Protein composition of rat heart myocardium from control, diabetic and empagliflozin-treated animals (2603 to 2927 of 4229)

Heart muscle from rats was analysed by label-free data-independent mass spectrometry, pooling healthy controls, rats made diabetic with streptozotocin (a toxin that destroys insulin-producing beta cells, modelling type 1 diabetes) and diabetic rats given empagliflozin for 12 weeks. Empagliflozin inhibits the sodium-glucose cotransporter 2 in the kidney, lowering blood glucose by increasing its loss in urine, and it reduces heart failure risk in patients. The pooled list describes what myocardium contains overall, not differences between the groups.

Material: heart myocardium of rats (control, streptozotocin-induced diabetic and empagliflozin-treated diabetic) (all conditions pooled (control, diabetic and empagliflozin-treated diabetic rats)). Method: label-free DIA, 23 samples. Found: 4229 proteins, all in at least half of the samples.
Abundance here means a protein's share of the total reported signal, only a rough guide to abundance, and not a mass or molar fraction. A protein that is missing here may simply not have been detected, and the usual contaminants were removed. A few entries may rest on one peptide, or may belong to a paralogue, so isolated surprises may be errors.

Aars1 (Alanine--tRNA ligase, cytoplasmic) [P50475]: 5.5 ppm; Lyrm1 (LYR motif-containing protein 1) [B2RYU8]: 5.5 ppm; Usp24 (ubiquitinyl hydrolase 1) [F1LSM0]: 5.5 ppm; Clns1a (Methylosome subunit pICln) [Q04753]: 5.5 ppm; Abcf2 (ATP binding cassette subfamily F member 2) [A0A096MIV5]: 5.5 ppm; Cald1 (Non-muscle caldesmon) [Q62736]: 5.5 ppm; C4a (Complement C4A) [F1LNM4]: 5.5 ppm; Rab8b (Ras-related protein Rab-8B) [P70550]: 5.5 ppm; Ankmy2 (Ankyrin repeat and MYND domain-containing protein 2) [A0A0G2K8N6]: 5.5 ppm; Afg1l (AFG1-like ATPase) [Q32PX9]: 5.5 ppm; Vwf (von Willebrand factor) [F1M957]: 5.5 ppm; Acox3 (Peroxisomal acyl-coenzyme A oxidase 3) [Q63448]: 5.5 ppm; Tomm40l (Mitochondrial import receptor subunit TOM40B) [A4F267]: 5.5 ppm; Wfs1 (Wolframin ER transmembrane glycoprotein) [E9PT53]: 5.4 ppm; Drg2 (Developmentally regulated GTP binding protein 2) [A0A0G2KAI8]: 5.4 ppm; Grb14 (Growth factor receptor-bound protein 14) [A0A0G2K3B0]: 5.4 ppm; Gfus (GDP-L-fucose synthase) [G3V762]: 5.4 ppm; Fam98a (Protein FAM98A) [Q5FWT1]: 5.4 ppm; Fkbp1a (Peptidyl-prolyl cis-trans isomerase FKBP1A) [Q62658]: 5.4 ppm; Scn7a (Sodium channel protein type 7 subunit alpha) [F1LQQ7]: 5.4 ppm; Sbf1 (SET binding factor 1) [M0RAP5]: 5.4 ppm; Tm9sf3 (Transmembrane 9 superfamily member) [D3ZUD8]: 5.4 ppm; Zer1 (Protein zer-1 homolog) [F1LQI6]: 5.4 ppm; Cd2ap (CD2-associated protein) [Q80ZE7]: 5.4 ppm; M0R9U2: 5.4 ppm; Dohh (Deoxyhypusine hydroxylase) [Q5PPJ4]: 5.4 ppm; Pgm3 (Phosphoacetylglucosamine mutase) [B2RYN0]: 5.4 ppm.
Renbp (N-acylglucosamine 2-epimerase) [P51607]: 5.4 ppm; Tor1aip1 (Torsin-1A-interacting protein 1) [Q5PQX1]: 5.3 ppm; C4bpa (C4b-binding protein alpha chain) [Q63514]: 5.3 ppm; Mul1 (Mitochondrial ubiquitin ligase activator of NFKB 1) [D4A1H7]: 5.3 ppm; Carm1 (Translocase of inner mitochondrial membrane 29) [D3ZEG8]: 5.3 ppm; Dnajc3 (DnaJ homolog subfamily C member 3) [Q9R0T3]: 5.3 ppm; F1M8A5: 5.3 ppm; Usp47 (Ubiquitin carboxyl-terminal hydrolase 47) [A0A0G2JUX4]: 5.3 ppm; Rbm8a (RNA-binding protein 8A) [Q27W01]: 5.3 ppm; Cirbp (Cold-inducible RNA-binding protein) [P60825]: 5.3 ppm; Txnip (Thioredoxin-interacting protein) [Q5M7W1]: 5.3 ppm; Osbpl1a (Oxysterol-binding protein-related protein 1) [Q8K4M9]: 5.3 ppm; Babam2 (BRISC and BRCA1-A complex member 2) [Q6P7Q1]: 5.3 ppm; Sf3a3 (Splicing factor 3a, subunit 3) [Q4KLI7]: 5.3 ppm; Igbp1 (Immunoglobulin-binding protein 1) [O08836]: 5.3 ppm; Arhgef12 (Rho guanine nucleotide exchange factor 12) [A0A0G2K860]: 5.3 ppm; Ano10 (Anoctamin) [D3ZF54]: 5.3 ppm; Gsk3a (Glycogen synthase kinase-3 alpha) [P18265]: 5.3 ppm; Ostf1 (Osteoclast-stimulating factor 1) [Q6P686]: 5.3 ppm; Hnrnph3 (Heterogeneous nuclear ribonucleoprotein H3) [D4ABK7]: 5.3 ppm; Vamp1 (Vesicle-associated membrane protein 1) [Q63666]: 5.3 ppm; Trmt10c (tRNA methyltransferase 10 homolog C) [Q5U2R4]: 5.3 ppm; Fam114a2 (Family with sequence similarity 114, member A2) [D3ZC89]: 5.3 ppm; Urod (Uroporphyrinogen decarboxylase) [B0BN55]: 5.3 ppm; Arap1 (Arf-GAP with Rho-GAP domain, ANK repeat and PH domain-containing protein 1) [F1LM60]: 5.3 ppm; Rmdn3 (Regulator of microtubule dynamics protein 3) [Q66H15]: 5.3 ppm; Akt1 (RAC-alpha serine/threonine-protein kinase) [P47196]: 5.3 ppm.
Trak1 (Trafficking kinesin protein 1) [D4ACC5]: 5.3 ppm; Vps13a (Vacuolar protein sorting 13 homolog A) [D4A899]: 5.3 ppm; Mcu (Calcium uniporter protein) [A0A0G2K059]: 5.3 ppm; Rbms1 (RNA-binding motif, single-stranded-interacting protein 1) [Q5PQP1]: 5.3 ppm; Mkrn2 (E3 ubiquitin-protein ligase makorin-2) [Q5XI23]: 5.3 ppm; Ro60 (RNA-binding protein RO60) [D3ZRN5]: 5.2 ppm; Mlf1 (Myeloid leukemia factor 1) [D3ZCQ9]: 5.2 ppm; Gaa (Lysosomal alpha-glucosidase) [M0R544]: 5.2 ppm; Akt1s1 (AKT1 substrate 1) [D3ZH75]: 5.2 ppm; Dnlz (DNL-type zinc finger) [D3ZWJ1]: 5.2 ppm; Snrpa1 (Small nuclear ribonucleoprotein polypeptide A') [D3ZZR5]: 5.2 ppm; A0A0A0MXW9: 5.2 ppm; Lrrc2 (Leucine-rich repeat-containing protein 2) [Q5U2S4]: 5.2 ppm; Prph (Peripherin) [P21807]: 5.2 ppm; Q6IRG9: 5.2 ppm; Isyna1 (Inositol-3-phosphate synthase 1) [Q6AYK3]: 5.2 ppm; Lrrc47 (Leucine rich repeat containing 47) [F1LT49]: 5.2 ppm; Marchf5 (E3 ubiquitin-protein ligase MARCHF5) [B0BNF6]: 5.2 ppm; Rufy3 (Protein RUFY3) [Q5FVJ0]: 5.2 ppm; A0A0G2JWD6: 5.2 ppm; Fhod3 (Formin homology 2 domain containing 3) [A0A1W2Q6D5]: 5.2 ppm; Raver1 (Ribonucleoprotein PTB-binding 1) [Q5XI28]: 5.2 ppm; Ubl4a (Ubiquitin-like protein 4A) [B2GV38]: 5.2 ppm; Get4 (Sad1 and UNC84 domain containing 1) [F1LXF5]: 5.2 ppm; G3bp2 (Ras GTPase-activating protein-binding protein 2) [Q6AY21]: 5.2 ppm; Abraxas2 (Abraxas 2, BRISC complex subunit) [D4A415]: 5.1 ppm; Pars2 (Probable proline--tRNA ligase, mitochondrial) [Q5M7W7]: 5.1 ppm.
Ewsr1 (RNA-binding protein EWS) [A0A0G2K850]: 5.1 ppm; Top2b (DNA topoisomerase 2) [Q14TE9]: 5.1 ppm; Cope (Coatomer subunit epsilon) [G3V8Q1]: 5.1 ppm; Slc25a34 (Solute carrier family 25 member 34) [Q5XIF9]: 5.1 ppm; Hectd1 (E3 ubiquitin-protein ligase) [D3ZLS5]: 5.1 ppm; Snu13 (NHP2-like protein 1) [P55770]: 5.1 ppm; Cr1l (Complement component receptor 1-like protein) [Q63135]: 5.1 ppm; Pam (Peptidylglycine alpha-amidating monooxygenase) [P14925]: 5.1 ppm; Atp6v1h (V-type proton ATPase subunit H) [A0A0G2K9J2]: 5.1 ppm; D3ZEP5: 5.1 ppm; Ablim3 (Actin binding LIM protein family, member 3) [A0A0G2K875]: 5.1 ppm; Mob1a (MOB kinase activator 1A) [Q3T1J9]: 5.1 ppm; Hdac2 (Histone deacetylase 2) [F7ENH8]: 5.1 ppm; Bnip2 (BCL2 interacting protein 2) [A0A0G2K1P3]: 5.1 ppm; Ptpn13 (Tyrosine-protein phosphatase non-receptor type 13) [G3V9S3]: 5.1 ppm; Rock1 (Rho-associated protein kinase 1) [Q63644]: 5.1 ppm; Chchd7 (Coiled-coil-helix-coiled-coil-helix domain-containing protein 7) [D4AC73]: 5 ppm; Vasp (Vasodilator-stimulated phosphoprotein) [A0A0G2K9C0]: 5 ppm; Tfrc (Transferrin receptor protein 1) [Q99376]: 5 ppm; Osbpl8 (Oxysterol-binding protein) [A0A0G2JXN8]: 5 ppm; Gna13 (Guanine nucleotide-binding protein subunit alpha-13) [Q6Q7Y5]: 5 ppm; Tmx1 (Thioredoxin-related transmembrane protein 1) [Q52KJ9]: 5 ppm; F12 (Coagulation factor XII) [D3ZTE0]: 5 ppm; Dhrs7 (Dehydrogenase/reductase 7) [D4A0T8]: 5 ppm; Akt2 (RAC-beta serine/threonine-protein kinase) [P47197]: 5 ppm; Ubqln1 (Ubiquilin 1) [A0A140TAI1]: 5 ppm; Adam10 (Disintegrin and metalloproteinase domain-containing protein 10) [Q10743]: 5 ppm.
Bola2 (BolA-like protein 2) [D4A9P7]: 5 ppm; G3V965: 5 ppm; Ago2 (Protein argonaute-2) [Q9QZ81]: 5 ppm; G6pdx (Glucose-6-phosphate 1-dehydrogenase) [P05370]: 5 ppm; Prpf8 (Pre-mRNA-processing-splicing factor 8) [G3V6H2]: 5 ppm; A0A0G2K7P6: 4.9 ppm; Mgll (Monoglyceride lipase) [Q8R431]: 4.9 ppm; Timp3 (Metalloproteinase inhibitor 3) [P48032]: 4.9 ppm; Psmb9 (Proteasome subunit beta) [A0A023ILN9]: 4.9 ppm; Tmem177 (Transmembrane protein 177) [Q4KM93]: 4.9 ppm; Glipr2 (GLI pathogenesis-related 2) [F1M5V2]: 4.9 ppm; Glrx2 (Glutaredoxin-2, mitochondrial) [Q6AXW1]: 4.9 ppm; Phldb2 (Pleckstrin homology-like domain, family B, member 2) [D3ZTL3]: 4.9 ppm; Gtpbp3 (5-taurinomethyluridine-[tRNA] synthase subunit GTPB3, mitochondrial) [Q5PQQ1]: 4.9 ppm; Hbs1l (HBS1-like protein) [Q6AXM7]: 4.9 ppm; Ncstn (Nicastrin) [Q8CGU6]: 4.9 ppm; Yme1l1 (ATP-dependent zinc metalloprotease YME1L1) [Q925S8]: 4.9 ppm; Galk1 (Galactokinase) [Q5RKH2]: 4.9 ppm; Lrrc57 (Leucine-rich repeat-containing protein 57) [Q5FVI3]: 4.9 ppm; Htra1 (Serine protease HTRA1) [Q9QZK5]: 4.9 ppm; Enpp3 (Ectonucleotide pyrophosphatase/phosphodiesterase family member 3) [P97675]: 4.9 ppm; C1h19orf33 (Similar to human chromosome 19 open reading frame 33) [D3ZE02]: 4.9 ppm; Pdcd2l (Programmed cell death 2-like) [D3ZSC2]: 4.9 ppm; Prodh (Proline dehydrogenase) [F1MAR6]: 4.9 ppm; Txnl4a (Thioredoxin-like protein) [D3ZSW5]: 4.9 ppm; Snrpa (U1 small nuclear ribonucleoprotein A) [Q5U214]: 4.9 ppm; Top1 (DNA topoisomerase 1) [Q9WUL0]: 4.9 ppm.
Nudt7 (Nudix hydrolase 7) [A0A1W2Q618]: 4.9 ppm; Txnrd3 (thioredoxin-disulfide reductase (NADPH)) [A0A0G2K0G3]: 4.9 ppm; D3Z8R4: 4.9 ppm; F1LUD3: 4.9 ppm; Naa35 (N-alpha-acetyltransferase 35, NatC auxiliary subunit) [Q6DKG0]: 4.8 ppm; Abcc9 (ATP-binding cassette sub-family C member 9) [Q63563]: 4.8 ppm; Ermp1 (Endoplasmic reticulum metallopeptidase 1) [Q6UPR8]: 4.8 ppm; Entpd1 (Ectonucleoside triphosphate diphosphohydrolase 1) [P97687]: 4.8 ppm; Sesn1 (Sestrin 1) [A0A0G2K4P1]: 4.8 ppm; Endod1 (Endonuclease domain containing 1) [D3ZIP8]: 4.8 ppm; Srsf5 (Serine/arginine-rich splicing factor 5) [Q09167]: 4.8 ppm; Zfp207 (RCG33491, isoform CRA_b) [Q498C9]: 4.8 ppm; A0A0G2JTW1: 4.8 ppm; Chkb (Choline/ethanolamine kinase) [O54783]: 4.8 ppm; Cplx1/Cplx2 (Complexin-1) [P63041]: 4.8 ppm; Eif2a (Eukaryotic translation initiation factor 2A) [D3ZUV3]: 4.8 ppm; Sun2 (Sad1 and UNC84 domain containing 2) [D3ZTT7]: 4.8 ppm; Trip10 (Thyroid hormone receptor interactor 10) [A0A0G2K7Y5]: 4.8 ppm; Hmga1 (High mobility group protein HMG-I/HMG-Y) [Q8K585]: 4.8 ppm; A0A0G2K245: 4.8 ppm; Nucb2 (Nucleobindin-2) [Q9JI85]: 4.8 ppm; Ciao3 (Cytosolic iron-sulfur assembly component 3) [Q5BK18]: 4.8 ppm; Exoc4 (Exocyst complex component 4) [Q62824]: 4.7 ppm; Apmap (Adipocyte plasma membrane-associated protein) [A0A0G2K6G2]: 4.7 ppm; Atp6v0a1 (V-type proton ATPase 116 kDa subunit a 1) [P25286]: 4.7 ppm; Pcm1 (Pericentriolar material 1) [A0A0G2K0X1]: 4.7 ppm; Dpp3 (Dipeptidyl peptidase 3) [O55096]: 4.7 ppm.
Ucp3 (Putative mitochondrial transporter UCP3) [P56499]: 4.7 ppm; Arln (Sarcoplasmic/endoplasmic reticulum calcium ATPase regulator ARLN) [Q498U0]: 4.7 ppm; Eif3i (Eukaryotic translation initiation factor 3 subunit I) [B0BNA7]: 4.7 ppm; Trappc5 (Trafficking protein particle complex subunit 5) [B0BNE3]: 4.7 ppm; Ifi47 (Ifi47 protein) [Q6NYB8]: 4.7 ppm; Selenoo (Selenoprotein O) [B2GVA1]: 4.7 ppm; Magt1 (Dolichyl-diphosphooligosaccharide--protein glycosyltransferase subunit MAGT1) [A0A0G2K5G6]: 4.7 ppm; Coasy (Bifunctional coenzyme A synthase) [Q5XIA5]: 4.7 ppm; Dnajb11 (DnaJ homolog subfamily B member 11) [Q6TUG0]: 4.7 ppm; Fam234a (Protein FAM234A) [Q5M7W6]: 4.7 ppm; As3mt (Arsenite methyltransferase) [Q8VHT6]: 4.7 ppm; Rtn1 (Reticulon-1) [Q64548]: 4.7 ppm; Cdc37l1 (Hsp90 co-chaperone Cdc37-like 1) [Q5XIC3]: 4.7 ppm; Adamtsl4 (ADAMTS-like protein 4) [Q4FZU4]: 4.7 ppm; Shisa4 (Proline rich membrane protein) [A0MV40]: 4.7 ppm; Papln (Papilin, proteoglycan-like sulfated glycoprotein) [D3ZD40]: 4.6 ppm; Cars1 (Cysteine--tRNA ligase, cytoplasmic) [G3V9K0]: 4.6 ppm; Sec61a2 (SEC61 translocon subunit alpha 2) [D3ZEH3]: 4.6 ppm; Rasa4 (RAS p21 protein activator 4) [D3ZQH9]: 4.6 ppm; Ppp3r1 (Calcineurin subunit B type 1) [P63100]: 4.6 ppm; Wdr77 (Methylosome protein WDR77) [Q4QR85]: 4.6 ppm; Erlin1 (Erlin-1) [B1WBY7]: 4.6 ppm; Mapk12 (Mitogen-activated protein kinase 12) [Q63538]: 4.6 ppm; Tafazzin (Tafazzin family protein) [Q4KLG6]: 4.6 ppm; Hspbp1 (Hsp70-binding protein 1) [Q6IMX7]: 4.6 ppm; Spag9 (C-Jun-amino-terminal kinase-interacting protein 4) [E9PSJ4]: 4.6 ppm; Tnxb (Tnxb protein) [B4F793]: 4.6 ppm.
Cryz (Quinone oxidoreductase) [Q6AYT0]: 4.6 ppm; Phka1 (Phosphorylase b kinase regulatory subunit) [A0A096MJF7]: 4.6 ppm; Q7TP24 (Signal recognition particle receptor subunit beta): 4.6 ppm; Tmem120a (Transmembrane protein 120A) [Q5HZE2]: 4.6 ppm; Q99ME0: 4.6 ppm; A0A0G2KAD4: 4.6 ppm; Ndufaf7 (Protein arginine methyltransferase NDUFAF7, mitochondrial) [Q5XI79]: 4.6 ppm; D4A746: 4.6 ppm; Akap12 (A-kinase anchor protein 12) [Q5QD51]: 4.5 ppm; Jam2 (Junctional adhesion molecule B) [Q3MHC0]: 4.5 ppm; Mrpl43 (Large ribosomal subunit protein mL43) [D3ZXF8]: 4.5 ppm; Cilp (Cartilage intermediate layer protein) [D3ZGB8]: 4.5 ppm; Dpp7 (Dipeptidyl peptidase 2) [Q9EPB1]: 4.5 ppm; Myom3 (Myomesin-3) [D4A228]: 4.5 ppm; Bnip1 (Vesicle transport protein SEC20) [Q8VHI8]: 4.5 ppm; Eif3k (Eukaryotic translation initiation factor 3 subunit K) [A0A0G2JU77]: 4.5 ppm; Tprg1l (Tumor protein p63-regulated gene 1-like protein) [A8WCF8]: 4.5 ppm; Ppih (Peptidyl-prolyl cis-trans isomerase) [D4A5R0]: 4.5 ppm; Smim12 (Small integral membrane protein 12) [D4ACP2]: 4.5 ppm; Prkra (Interferon-inducible double-stranded RNA-dependent protein kinase activator A) [Q4V8C7]: 4.5 ppm; Ptges3l (Prostaglandin E synthase 3 like) [M0R7Z4]: 4.5 ppm; Rnf123 (E3 ubiquitin-protein ligase RNF123) [D3ZXK7]: 4.5 ppm; RT1.A1(f) (RT1.A1(F) protein) [Q31257]: 4.5 ppm; Tprkb (EKC/KEOPS complex subunit TPRKB) [G3V805]: 4.5 ppm; Ubr3 (E3 ubiquitin-protein ligase) [D4A7F0]: 4.5 ppm; Rbfox2 (RNA binding protein fox-1 homolog 2) [A1A5R1]: 4.5 ppm; Myo1b (Unconventional myosin-Ib) [Q05096]: 4.5 ppm.
Pdxp (Chronophin) [Q8VD52]: 4.5 ppm; Apoc4 (Apolipoprotein C-IV) [P55797]: 4.5 ppm; Cobll1 (Cordon-bleu WH2 repeat protein-like 1) [F1M124]: 4.5 ppm; Ube2h (Ubiquitin-conjugating enzyme E2 H) [M0R4P9]: 4.5 ppm; Mff (Mitochondrial fission factor) [A0A0G2K2M2]: 4.5 ppm; Slc12a2 (Solute carrier family 12 member 2) [E9PTX9]: 4.5 ppm; Igfals (Insulin-like growth factor-binding protein complex acid labile subunit) [F1LRE2]: 4.4 ppm; Ccdc124 (Coiled-coil domain containing 124) [D3ZUL1]: 4.4 ppm; Aak1 (AP2-associated protein kinase 1) [P0C1X8]: 4.4 ppm; Vwa5a (von Willebrand factor A domain-containing protein 5A) [Q75WE7]: 4.4 ppm; Ndrg1 (Protein NDRG1) [Q6JE36]: 4.4 ppm; Rhob (Rho-related GTP-binding protein RhoB) [P62747]: 4.4 ppm; Eif2d (Eukaryotic translation initiation factor 2D) [Q5PPG7]: 4.4 ppm; Ppt1 (Palmitoyl-protein thioesterase 1) [P45479]: 4.4 ppm; Mtmr2 (Phosphatidylinositol-3,5-bisphosphate 3-phosphatase MTMR2) [D3ZA31]: 4.4 ppm; Dcaf8 (DDB1- and CUL4-associated factor 8) [Q5U2M6]: 4.4 ppm; Cmas (N-acylneuraminate cytidylyltransferase) [Q5M963]: 4.4 ppm; Ptpn3 (Tyrosine-protein phosphatase non-receptor type) [A0A096MJT2]: 4.4 ppm; Ppp1r12c (Protein phosphatase 1 regulatory subunit) [A0A0G2K4R1]: 4.4 ppm; Nfib (Nuclear factor 1) [O70185]: 4.4 ppm; Gnl1 (Guanine nucleotide-binding protein-like 1) [Q6MG06]: 4.4 ppm; Q5M9F6: 4.4 ppm; Emc4 (ER membrane protein complex subunit 4) [D4A0W1]: 4.4 ppm; Mug2 (Murinoglobulin-2) [Q6IE52]: 4.4 ppm; Dbnl (Drebrin-like protein) [Q9JHL4]: 4.4 ppm; Psip1 (PC4 and SFRS1-interacting protein) [Q812D1]: 4.4 ppm; Vta1 (Vesicle trafficking 1) [A0A096MKH2]: 4.3 ppm.
Map2k6 (mitogen-activated protein kinase kinase) [Q925D6]: 4.3 ppm; Prnp (Major prion protein) [P13852]: 4.3 ppm; Pelo (Protein pelota homolog) [Q5XIP1]: 4.3 ppm; Gbp2 (Guanylate-binding protein 2) [Q63663]: 4.3 ppm; Ilf3 (Interleukin enhancer-binding factor 3) [Q9JIL3]: 4.3 ppm; Pdcd4 (Programmed cell death protein 4) [Q9JID1]: 4.3 ppm; Pde6d (Retinal rod rhodopsin-sensitive cGMP 3',5'-cyclic phosphodiesterase subunit delta) [D3ZRD3]: 4.3 ppm; Fmo3 (Flavin-containing monooxygenase 3) [Q9EQ76]: 4.3 ppm; Lars1 (Leucine--tRNA ligase, cytoplasmic) [Q5PPJ6]: 4.3 ppm; Gpd2 (Glycerol-3-phosphate dehydrogenase, mitochondrial) [P35571]: 4.3 ppm; Q5M7T7: 4.3 ppm; Mcrip2 (MAPK regulated co-repressor interacting protein 2) [D3ZM07]: 4.3 ppm; Git1 (ARF GTPase-activating protein GIT1) [Q9Z272]: 4.3 ppm; Acin1 (Apoptotic chromatin condensation inducer in the nucleus) [E9PST5]: 4.3 ppm; Gng2 (Guanine nucleotide-binding protein subunit gamma) [Q45QK6]: 4.3 ppm; D3ZPL2: 4.3 ppm; Arhgap18 (Rho GTPase-activating protein 18) [F1LXP8]: 4.3 ppm; Palldl1 (Similar to palladin CGI-151 protein) [Q5M7W2]: 4.3 ppm; Vps39 (VPS39 subunit of HOPS complex) [A0A0G2KA50]: 4.3 ppm; Nif3l1 (NIF3-like protein 1) [Q4V7D6]: 4.3 ppm; Hikeshi (Protein Hikeshi) [Q5M808]: 4.3 ppm; Rac2 (small monomeric GTPase) [Q5U1Y2]: 4.3 ppm; Lclat1 (Lysocardiolipin acyltransferase 1) [D3ZFF4]: 4.3 ppm; Adprh (ADP-ribosylhydrolase ARH1) [Q02589]: 4.3 ppm; Mrpl3 (Large ribosomal subunit protein uL3m) [G3V7P3]: 4.3 ppm; Qrsl1 (Glutamyl-tRNA(Gln) amidotransferase subunit A, mitochondrial) [Q5FWT5]: 4.3 ppm; Dnajc7 (DnaJ homolog subfamily C member 7) [A0A0G2K435]: 4.3 ppm.
Wasf2 (Wiskott-Aldrich syndrome protein family member) [Q5FWU0]: 4.3 ppm; Gypc (Glycophorin-C) [Q6XFR6]: 4.3 ppm; Trim5 (Tripartite motif-containing 5) [Q6AYT1]: 4.2 ppm; Fam120a (Family with sequence similarity 120 member A) [D4AB03]: 4.2 ppm; Usp13 (Ubiquitin carboxyl-terminal hydrolase) [D3ZDI9]: 4.2 ppm; Api5 (Apoptosis inhibitor 5) [B1WC49]: 4.2 ppm; Ptcd2 (Pentatricopeptide repeat-containing protein 2, mitochondrial) [D4A9I4]: 4.2 ppm; Ube2v1 (Ubiquitin conjugating enzyme E2 V1) [D3ZFY8]: 4.2 ppm; Smarce1 (SWI/SNF-related matrix-associated actin-dependent regulator of chromatin subfamily E member 1) [Q56A18]: 4.2 ppm; Cpd (Carboxypeptidase D) [Q9JHW1]: 4.2 ppm; Ehbp1l1 (EH domain binding protein 1-like 1) [A0A0G2K6R8]: 4.2 ppm; Itgav (Integrin alpha-V) [A0A0G2JVZ6]: 4.2 ppm; Arfip1 (Arfaptin-1) [Q9JHU5]: 4.2 ppm; Anpep (Aminopeptidase) [A0A0G2JVE6]: 4.2 ppm; Bpnt2 (Golgi-resident adenosine 3',5'-bisphosphate 3'-phosphatase) [D4AD37]: 4.2 ppm; Grb2 (Growth factor receptor-bound protein 2) [P62994]: 4.2 ppm; Tubg1 (Tubulin gamma-1 chain) [P83888]: 4.2 ppm; Exoc5 (Exocyst complex component 5) [P97878]: 4.2 ppm; Tpmt (Thiopurine S-methyltransferase) [Q9Z0T0]: 4.2 ppm; Adissp (Adipose-secreted signaling protein) [Q4KM45]: 4.2 ppm; Esam (Endothelial cell-selective adhesion molecule) [Q6AYD4]: 4.2 ppm; Cnp (2',3'-cyclic-nucleotide 3'-phosphodiesterase) [P13233]: 4.2 ppm; B0BMX3: 4.2 ppm; Mms19 (MMS19 nucleotide excision repair protein) [M0R6T4]: 4.2 ppm; Rprd1b (Regulation of nuclear pre-mRNA domain-containing protein) [B5DEK0]: 4.2 ppm; Dhrs7b (Dehydrogenase/reductase SDR family member 7B) [Q5RJY4]: 4.2 ppm; Golt1b (Golgi transport 1B) [B0BNB0]: 4.2 ppm.
Cbx5 (Cbx5 protein) [B2RYU7]: 4.2 ppm; Q4KLH7: 4.2 ppm; Sel1l (Protein sel-1 homolog 1) [Q80Z70]: 4.2 ppm; Mtus1 (Microtubule-associated tumor suppressor 1 homolog) [Q6IMY1]: 4.1 ppm; Sphkap (A-kinase anchor protein SPHKAP) [P0C6C0]: 4.1 ppm; Ap3s2 (Adaptor related protein complex 3 subunit sigma 2) [B0BNM6]: 4.1 ppm; Lemd2 (LEM domain containing 2) [Q4KM57]: 4.1 ppm; Susd2 (Sushi domain containing 2) [A0A0G2K0Q8]: 4.1 ppm; Nudt5 (ADP-sugar pyrophosphatase) [Q6AY63]: 4.1 ppm; Q5RJK9: 4.1 ppm; Adcy5 (Adenylate cyclase type 5) [Q04400]: 4.1 ppm; Q5FVM2: 4.1 ppm; Kif2a (Kinesin-like protein KIF2A) [Q9WV63]: 4.1 ppm; Q4QQS7: 4.1 ppm; Rap1gap2 (RAP1 GTPase activating protein 2) [A0A0G2K0S7]: 4.1 ppm; Gpcpd1 (Glycerophosphocholine phosphodiesterase GPCPD1) [Q80VJ4]: 4.1 ppm; Ccdc47 (PAT complex subunit CCDC47) [Q5U2X6]: 4.1 ppm; Ccdc9b (Coiled-coil domain containing 9B) [A0A0G2JXY0]: 4.1 ppm; Dnaja1 (DnaJ homolog subfamily A member 1) [P63036]: 4.1 ppm; Fkbp9 (Peptidyl-prolyl cis-trans isomerase FKBP9) [Q66H94]: 4.1 ppm; B2RZB7: 4.1 ppm; Mta2 (Metastasis-associated gene family, member 2) [B2GV01]: 4.1 ppm; Atg3 (Ubiquitin-like-conjugating enzyme ATG3) [Q6AZ50]: 4.1 ppm; Plxnb2 (Plexin B2) [D3ZQ57]: 4.1 ppm; Pnpla8 (Calcium-independent phospholipase A2-gamma) [D3ZRC4]: 4.1 ppm; Atp6v1c1 (V-type proton ATPase subunit C 1) [Q5FVI6]: 4.1 ppm; Nisch (Nischarin) [Q4G017]: 4.1 ppm.
Cad (Multifunctional protein CAD) [D4A8A0]: 4 ppm.